**Drosophila melanogaster Daao1, RE49860p [Q7JZB1]**

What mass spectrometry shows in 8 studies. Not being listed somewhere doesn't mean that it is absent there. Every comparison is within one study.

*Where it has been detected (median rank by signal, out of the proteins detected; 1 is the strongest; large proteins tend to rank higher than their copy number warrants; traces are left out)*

* midgut: #810 of 1400 (1 study)
* head: #2000 of 5300 (3 studies, 1400 to 2700)
* larva: #2100 of 5100 (2 studies, 2000 to 2300)
* prepupa: #3300 of 6900 (1 study)
* testis: #3400 of 5700 (1 study)

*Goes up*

* P. entomophila infection (16 h) vs uninfected — dissected guts of adult male Drosophila melanogaster — 1.5x (n=5)
* heterozygous atg2 mutation vs mtDNA mutator alone — whole third instar Drosophila melanogaster larvae — 1.6x (n=4)
* heterozygous dilp1 mutation vs mtDNA mutator alone — whole third instar Drosophila melanogaster larvae — 1.6x (n=4)
* heterozygous tim14 mutation vs mtDNA mutator alone — whole third instar Drosophila melanogaster larvae — 1.6x (n=4)